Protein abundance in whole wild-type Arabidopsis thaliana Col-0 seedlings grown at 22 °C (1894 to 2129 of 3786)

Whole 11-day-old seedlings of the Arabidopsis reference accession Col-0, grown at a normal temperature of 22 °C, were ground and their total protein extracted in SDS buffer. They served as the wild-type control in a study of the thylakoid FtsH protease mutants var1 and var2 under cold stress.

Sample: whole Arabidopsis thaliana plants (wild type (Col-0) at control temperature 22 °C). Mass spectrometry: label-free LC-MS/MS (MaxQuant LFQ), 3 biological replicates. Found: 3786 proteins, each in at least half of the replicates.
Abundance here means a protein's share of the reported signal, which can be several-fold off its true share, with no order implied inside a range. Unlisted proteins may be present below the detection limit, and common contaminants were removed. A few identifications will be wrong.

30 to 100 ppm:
AARE, Acylamino-acid-releasing enzyme [Q84LM4]
AATP1, ADP,ATP carrier protein 1, chloroplastic [Q39002]
ABC1K1, Protein ACTIVITY OF BC1 COMPLEX KINASE 1, chloroplastic [Q8RWG1]
ABC1K3, Protein ACTIVITY OF BC1 COMPLEX KINASE 3, chloroplastic [Q9MA15]
ABC1K8, Protein ACTIVITY OF BC1 COMPLEX KINASE 8, chloroplastic [Q93Y08]
ABCF3, ABC transporter F family member 3 [Q8H0V6]
ABCI20, ABC transporter I family member 20 [Q9LZ98]
ABCI8, Iron-sulfur cluster assembly SufBD family protein ABCI8, chloroplastic [Q9ZS97]
ADNT1, Mitochondrial adenine nucleotide transporter ADNT1 [O04619]
AGD5, ADP-ribosylation factor GTPase-activating protein AGD5 [Q9FL69]
AGT2, Alanine--glyoxylate aminotransferase 2 homolog 1, mitochondrial [Q940M2]
AHB2, Anaerobic nitrite reductase AHB2 [O24521]
AIR3, Subtilisin-like protease SBT5.3 [Q9ZSP5]
AKR4C9, NADPH-dependent aldo-keto reductase, chloroplastic [Q0PGJ6]
ALDH5F1, Succinate-semialdehyde dehydrogenase, mitochondrial [Q9SAK4]
AP17, AP-2 complex subunit sigma [Q84WL9]
ARASP2, Probable membrane metalloprotease ARASP2, chloroplastic [O23053]
ASD1, Alpha-L-arabinofuranosidase 1 [Q9SG80]
At1g01170, At1g01170 [Q2HIQ2]
At1g03030, At1g03030 [Q500U9]
At1g04680, Probable pectate lyase 1 [Q940Q1]
At1g06550, 3-hydroxyisobutyryl-CoA hydrolase-like protein 5 [Q9SHJ8]
At1g07080, At1g07080/F10K1_15 [Q93VQ6]
At1g22430, Alcohol dehydrogenase-like 1 [Q9SK86]
At1g23100, Protein groES [Q8LDC9]
At1g26550, Peptidyl-prolyl cis-trans isomerase [Q9FE18]
At1g26850, Probable methyltransferase PMT2 [B9DFI7]
At1g27090, Glycine-rich protein [Q9LFX8]
At1g27530, Ubiquitin-fold modifier-conjugating enzyme 1 [Q9SXC8]
At1g29350, RNA polymerase II degradation factor-like protein (DUF1296) [F4I1G1]
At1g30910, F17F8.22 [Q9FYH8]
At1g50450, At1g50450/F11F12_20 [Q94BZ0]
At1g53760, K+-H+ exchange-like protein [F4HTC0]
At1g54290/At4g27130, Protein translation factor SUI1 homolog 2 [Q94JV4]
At1g60000, AT1G60000 protein [Q9ZUJ3]
At1g66130, NAD(P)-binding Rossmann-fold superfamily protein [Q9C8D3]
At1g69510, cAMP-regulated phosphoprotein 19-related protein [Q9C787]
At1g73170, P-loop containing nucleoside triphosphate hydrolases superfamily protein [F4HQ47]
At2g01600, Putative clathrin assembly protein At2g01600 [Q8LBH2]
At2g04520, Eukaryotic translation initiation factor 4C [Q9SJB9]
At2g20690, Riboflavin synthase [Q9SKU8]
At2g25430, Putative clathrin assembly protein At2g25430 [Q8LF20]
At2g35440, Catalytic/ hydrolase [Q682E0]
At2g42690, Phospholipase A1-IIdelta [Q9SJI7]
At2g44510, Protein BCCIP homolog [O64885]
At2g44760, Dihydroorotate dehydrogenase (DUF3598) [F4IV18]
At3g01520, Universal stress protein A-like protein [Q8LGG8]
At3g02420, AT3g02420/F16B3_5 [Q9M898]
At3g02760, Histidine--tRNA ligase, cytoplasmic [F4IYF8]
At3g04760, Pentatricopeptide repeat-containing protein At3g04760, chloroplastic [Q9SR00]
At3g12260, NADH dehydrogenase [ubiquinone] 1 alpha subcomplex subunit 6 [Q9LHI0]
At3g14220, GDSL esterase/lipase At3g14220 [Q9LJP2]
At3g57890, TBCC domain-containing protein 1 [Q940S9]
At3g62400/At2g47380, Cytochrome c oxidase subunit 5C-2 [Q9LZQ0]
At4g09520, Cofactor-independent phosphoglycerate mutase [F4JK17]
At4g12590, ER membrane protein complex subunit 3 [Q9SU27]
At4g17830, Acetylornithine deacetylase [Q9C5C4]
At4g20830, Berberine bridge enzyme-like 19 [Q9SVG4]
At4g23680, AT4g23680/F9D16_150 [Q9SUQ9]
At4g24330, At4g24330 [Q9STW1]
At4g25900, glucose-6-phosphate 1-epimerase [Q940G5]
At4g29670, Thioredoxin-like 2-2, chloroplastic [Q8LCT3]
At4g33760, Aspartate--tRNA ligase, chloroplastic/mitochondrial [F4JJT9]
At4g39150, AT4g39150/T22F8_50 [Q9T024]
At5g12950, Proline-tRNA ligase (DUF1680) [Q9LXU4]
At5g13980, Probable alpha-mannosidase At5g13980 [Q8LPJ3]
At5g16450, Putative 4-hydroxy-4-methyl-2-oxoglutarate aldolase 2 [Q9FFE0]
At5g16590, Probable inactive receptor kinase At5g16590 [Q9FMD7]
At5g17530, phosphoglucomutase (alpha-D-glucose-1,6-bisphosphate-dependent) [A0A1P8BGJ0]
At5g61510, Probable quinone oxidoreductase [A1L4Y4]
At5g61970, Signal recognition particle subunit SRP68 [Q9FH46]
At5g65840, Thioredoxin superfamily protein [Q8L5Y8]
At5g66420, AT5G66420 protein [Q9FJZ7]
ATEH2, Calcium-binding EF hand family protein [A0A1P8AQ08]
ATR1, NADPH--cytochrome P450 reductase 1 [Q9SB48]
ATR2, NADPH--cytochrome P450 reductase 2 [Q9SUM3]
BCHC2, BEACH domain-containing protein C2 [F4IG73]
BDX, Protein BIIDXI [Q8LAR0]
BETAC-AD, Beta-adaptin-like protein C [O81742]
BFA1, Glutamate NMDA receptor subunit epsilon-1, putative (DUF3598) [F4J1U2]
BRN1, RNA-binding protein BRN1 [Q8LFS6]
BSK7, Serine/threonine-protein kinase BSK7 [F4I3M3]
CAD1, Probable cinnamyl alcohol dehydrogenase 1 [Q9CAI3]
CAT9, Cationic amino acid transporter 9, chloroplastic [Q9C5D6]
CCR1, Cinnamoyl-CoA reductase 1 [Q9S9N9]
CDI, Protein CDI [Q9XIP8]
CFIS2, Pre-mRNA cleavage factor Im 25 kDa subunit 2 [Q8GXS3]
ChiC, Class V chitinase [O81862]
CHS, Chalcone synthase [P13114]
CIB22, NADH dehydrogenase [ubiquinone] 1 beta subcomplex subunit 9 [Q945M1]
COX1, Cytochrome c oxidase subunit 1 [P60620]
CPA, N-carbamoylputrescine amidase [Q8VYF5]
CSLB4, Cellulose synthase-like protein B4 [O80891]
CSN6A, COP9 signalosome complex subunit 6a [Q8W206]
CuAOzeta, Amine oxidase [copper-containing] zeta, peroxisomal [Q8L866]
CURT1C, Protein CURVATURE THYLAKOID 1C, chloroplastic [Q9M812]
CXE5, Probable carboxylesterase 5 [Q9FX94]
CYC1-2, Cytochrome c1 2, heme protein, mitochondrial [Q9FKS5]
CYOP, Probable cytosolic oligopeptidase A [Q949P2]
CYP51G1, Sterol 14-demethylase [Q9SAA9]
CYP98A3, Cytochrome P450 98A3 [O22203]
DCF, HXXXD-type acyl-transferase family protein [Q9SMM7]
DRG1/DRG2, Developmentally-regulated G-protein 1 [Q9LQK0]
DRP1C, Phragmoplastin DRP1C [Q8LF21]
DRT102, DNA damage-repair/toleration protein DRT102 [Q05212]
DVR, Divinyl chlorophyllide a 8-vinyl-reductase, chloroplastic [Q1H537]
DXS, 1-deoxy-D-xylulose-5-phosphate synthase, chloroplastic [Q38854]
EBM, Mannosylglycoprotein endo-beta-mannosidase [Q75W54]
EIF4B2, Eukaryotic translation initiation factor 4B2 [Q9SAD7]
EIF5B1, Eukaryotic translation initiation factor 5B [F4I420]
EMB2004, RNI-like superfamily protein [Q93ZV8]
EMB2738, GTPase Der [B5X565]
ENO1, Enolase 1, chloroplastic [Q9C9C4]
F17A17.1, Putative ribulose-1,5-bisphosphate carboxylase/oxygenase small subunit N-methyltransferase I [Q9S7D2]
F17A17.6, thiohydroximate-O-sulfate sulfate/sulfur-lyase (nitrile-forming) [Q9S7W4]
FAHD1/FAHD2, Oxaloacetate tautomerase FAHD1, mitochondrial [Q93ZE5]
FBN-LIKE, AT1g18060/T10F20.23 [Q9LM40]
FES1A, Fes1A [Q84J81]
FIP, AT5g02160 [Q9FPH2]
FKFBP, 6-phosphofructo-2-kinase/fructose-2,6-bisphosphatase [Q9MB58]
FLDH, NAD(P)-binding Rossmann-fold superfamily protein [Q9SZB3]
FTSHI2, Probable inactive ATP-dependent zinc metalloprotease FTSHI 2, chloroplastic [A8MPR5]
G6PD1, Glucose-6-phosphate 1-dehydrogenase 1, chloroplastic [Q43727]
GAD1, Glutamate decarboxylase 1 [Q42521]
GDPD5, Glycerophosphodiester phosphodiesterase GDPD5 [Q9C907]
GGAT2, Glutamate--glyoxylate aminotransferase 2 [Q9S7E9]
GGR, Heterodimeric geranylgeranyl pyrophosphate synthase small subunit, chloroplastic [Q39108]
GLU2, Ferredoxin-dependent glutamate synthase 2, chloroplastic [Q9T0P4]
GLX2-2, Hydroxyacylglutathione hydrolase cytoplasmic [O24496]
GUN4, Tetrapyrrole-binding protein, chloroplastic [Q9LX31]
HEMA1, Glutamyl-tRNA reductase 1, chloroplastic [P42804]
HEXO1, Beta-hexosaminidase 1 [A7WM73]
HEXO3, Beta-hexosaminidase 3 [Q8L7S6]
HFLX, GTP-binding protein, HflX [A0A1P8BEY8]
HMT-2, Homocysteine S-methyltransferase 2 [Q9M1W4]
HO1, Heme oxygenase 1, chloroplastic [O48782]
HP30-1, Chloroplastic import inner membrane translocase subunit HP30-1 [Q9SCK3]
HS1, Stress-response A/B barrel domain-containing protein HS1 [Q9LUV2]
IAR4, Pyruvate dehydrogenase E1 component subunit alpha-2, mitochondrial [Q8H1Y0]
IDH5, Isocitrate dehydrogenase [NAD] catalytic subunit 5, mitochondrial [Q945K7]
IGMT5, Indole glucosinolate O-methyltransferase 5 [Q9SRD4]
IGPS, Indole-3-glycerol phosphate synthase, chloroplastic [P49572]
ISPE, 4-diphosphocytidyl-2-C-methyl-D-erythritol kinase, chloroplastic [O81014]
ISS1, Aromatic aminotransferase ISS1 [Q9C969]
LUT2, Lycopene epsilon cyclase, chloroplastic [Q38932]
MAM1, Methylthioalkylmalate synthase 1, chloroplastic [Q9FG67]
MDAR4, Monodehydroascorbate reductase 4, peroxisomal [Q9LK94]
MES3, Methylesterase 3 [O80477]
MGH6.2, Ribosomal protein S5/Elongation factor G/III/V family protein [F4JB05]
MHJ24.11, AT5g64130/MHJ24_11 [Q93Z49]
MKK2, Mitogen-activated protein kinase kinase 2 [Q9S7U9]
MLP28, MLP-like protein 28 [Q9SSK9]
MORF9, Multiple organellar RNA editing factor 9, chloroplastic [Q9LPZ1]
MPK4, Mitogen-activated protein kinase 4 [Q39024]
MRH10.6, Nuclear transport factor 2 (NTF2) family protein with RNA binding (RRM-RBD-RNP motifs) domain-containing protein [F4K7E0]
MSI4, WD-40 repeat-containing protein MSI4 [O22607]
MSRB1, Peptide methionine sulfoxide reductase B1, chloroplastic [Q9C8M2]
MSSP1, Monosaccharide-sensing protein 1 [Q96290]
MTG13.11, Low-density receptor-like protein [A8MS48]
MUSE7, 28 kDa heat/acid-stable phosphoprotein-like protein [Q9FNM0]
MXF12.90, Acyltransferase-like protein [Q9FID2]
NAA10, N-terminal acetyltransferase A complex catalytic subunit NAA10 [Q9FKI4]
NAGK, Acetylglutamate kinase, chloroplastic [Q9SCL7]
NIA1, Nitrate reductase [NADH] 1 [P11832]
NIFU3, NifU-like protein 3, chloroplastic [Q84RQ7]
NPF8.3, Protein NRT1/ PTR FAMILY 8.3 [P46032]
NUDT26, Nudix hydrolase 26, chloroplastic [Q9CAF2]
NUDT3, Nudix hydrolase 3 [Q8L831]
OEP80, Outer envelope protein 80, chloroplastic [Q9C5J8]
PAO, Pheophorbide a oxygenase, chloroplastic [Q9FYC2]
PAP9, Probable plastid-lipid-associated protein 9, chloroplastic [Q9M2P7]
PAPP5, Serine/threonine-protein phosphatase 5 [Q84XU2]
PDX2, Probable pyridoxal 5'-phosphate synthase subunit PDX2 [Q8LAD0]
PER27, Peroxidase 27 [Q43735]
PER57, Peroxidase 57 [Q43729]
PFP-BETA2, Pyrophosphate--fructose 6-phosphate 1-phosphotransferase subunit beta 2 [F4JGR5]
PIP2-2, Aquaporin PIP2-2 [P43287]
PNSL4, Photosynthetic NDH subunit of lumenal location 4, chloroplastic [Q9SCY3]
PP2AA3, Serine/threonine-protein phosphatase 2A 65 kDa regulatory subunit A gamma isoform [Q38951]
PRP19B, Pre-mRNA-processing factor 19 homolog 2 [O22785]
PRP8A/PRP8B, Pre-mRNA-processing-splicing factor 8A [Q9SSD2]
PSA3, Photosystem I assembly factor PSA3, chloroplastic [Q9M3C6]
PTAC6, PLASTID TRANSCRIPTIONALLY ACTIVE protein 6, chloroplastic [Q9XI19]
PTI12, PTI1-like tyrosine-protein kinase 2 [O49339]
PYRB, Aspartate carbamoyltransferase, chloroplastic [P49077]
QUA3, Probable pectin methyltransferase QUA3 [Q93W95]
RABA4A/RABA4C, Ras-related protein RABA4a [Q9FJN8]
RABD2B, Ras-related protein RABD2b [Q9FPJ4]
RAD52-2, DNA repair RAD52-like protein 2, chloroplastic [Q9FIJ4]
RCCR, Red chlorophyll catabolite reductase, chloroplastic [Q8LDU4]
RD22, BURP domain protein RD22 [Q08298]
RE, Protein RETICULATA, chloroplastic [B9DFK5]
RFS5, Probable galactinol--sucrose galactosyltransferase 5 [Q9FND9]
RGP5, Probable UDP-arabinopyranose mutase 5 [Q9FFD2]
RHON1, Rho-N domain-containing protein 1, chloroplastic [Q94K75]
RIBA1, Bifunctional riboflavin biosynthesis protein RIBA 1, chloroplastic [P47924]
RNC1, Ribonuclease III domain-containing protein RNC1, chloroplastic [Q9SZV0]
RPL34C, Large ribosomal subunit protein eL34x [Q9LJW6]
RPN9A, 26S proteasome non-ATPase regulatory subunit 13 homolog A [Q8RWF0]
RPS14C, Small ribosomal subunit protein uS11x [P42036]
RTNLB4, Reticulon-like protein B4 [Q9FFS0]
RTNLB8, Reticulon-like protein B8 [Q9SS37]
RZ1A, Glycine-rich RNA-binding protein RZ1A [Q9LIN3]
SAT3, Serine acetyltransferase 3, mitochondrial [Q39218]
SBE2.2, 1,4-alpha-glucan-branching enzyme 2-2, chloroplastic/amyloplastic [Q9LZS3]
SBT1.3, Subtilisin-like protease SBT1.3 [Q9FLI4]
SCL30, Serine/arginine-rich SC35-like splicing factor SCL30 [Q8L3X8]
SCPL42, Serine carboxypeptidase-like 42 [Q9FH05]
SCPL8, Serine carboxypeptidase-like 8 [Q8RUW5]
SEC23E, Protein transport protein SEC23 E [Q9LUG1]
SKL2, Probable inactive shikimate kinase like 2, chloroplastic [O82290]
SKS17, AT5g66920/MUD21_18 [Q8LPS9]
SLY1, SEC1 family transport protein SLY1 [Q9SL48]
SMT1, Cycloartenol-C-24-methyltransferase [Q9LM02]
SP1L3, Protein SPIRAL1-like 3 [Q9S7P8]
SSL12, Protein STRICTOSIDINE SYNTHASE-LIKE 12 [P94111]
STP1, Sugar transport protein 1 [P23586]
STR4A, Rhodanese-like domain-containing protein 4A, chloroplastic [Q56XR7]
STT3A, Dolichyl-diphosphooligosaccharide--protein glycosyltransferase subunit STT3A [Q93ZY3]
SYCO, Cysteine--tRNA ligase, chloroplastic/mitochondrial [F4IPY2]
TGG5, Myrosinase 5 [Q3ECS3]
TOPP2/TOPP5/TOPP4, Serine/threonine-protein phosphatase PP1 isozyme 2 [P48482]
U2A', U2 small nuclear ribonucleoprotein A' [P43333]
UEV1C, Ubiquitin-conjugating enzyme E2 variant 1C [Q9SJ44]
UGE1, Bifunctional UDP-glucose 4-epimerase and UDP-xylose 4-epimerase 1 [Q42605]
UGT71C4, Flavonol 3-O-glucosyltransferase UGT71C4 [Q9LML6]
UKL2, Uridine/cytidine kinase UKL1, chloroplastic [Q9LK34]
UPF1, Regulator of nonsense transcripts 1 homolog [Q9FJR0]
UREG, Urease accessory protein G [O64700]
VAMP711, Vesicle-associated membrane protein 711 [O49377]
VHA-d1, V-type proton ATPase subunit d1 [Q9LJI5]
VSR4, Vacuolar-sorting receptor 4 [Q56ZQ3]
VTI11, Vesicle transport v-SNARE 11 [Q9SEL6]
XI-K, Myosin-17 [F4K5J1]
XK2, Xylulose kinase 2 [Q949W8]
ycf3, Photosystem I assembly protein Ycf3 [P61843]